## yehX Quaternary amine transport ATP-binding protein, Pseudomonas putida

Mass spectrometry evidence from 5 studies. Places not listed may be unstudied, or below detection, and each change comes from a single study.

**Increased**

L-malate added to D-alanine vs D-alanine alone, in engineered Pseudomonas putida KT2440 strain grown in M9 minimal medium: 5.5x (n=3)
p-coumarate added to D-alanine and L-malate vs D-alanine and L-malate alone, in engineered Pseudomonas putida KT2440 strain grown in M9 minimal medium: 3.1x (n=3)
isoprenol vs no isoprenol, in Pseudomonas putida KT2440 strain HGL0640 cultured in M9 glucose medium: quantified only in 0640 isoprenol (n=3)
CRISPRi of PP_0226, PP_2339, PP_3365 vs control strain, in Pseudomonas putida KT2440 cultures: 1.6x (n=3)
0.2 mM NaF vs no NaF in crcB deletion, in Pseudomonas putida KT2440 cells in early exponential growth: 1.8x (n=3)
50 uM PQQ vs DMSO, start-phase culture, in Pseudomonas putida KT2440 cells: 1.6x (n=4)

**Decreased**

CRISPRi PP_0813+PP_0814+PP_0815 vs control strain, in Pseudomonas putida KT2440 CRISPRi strains engineered for isoprenol production: 2.6x (n=3)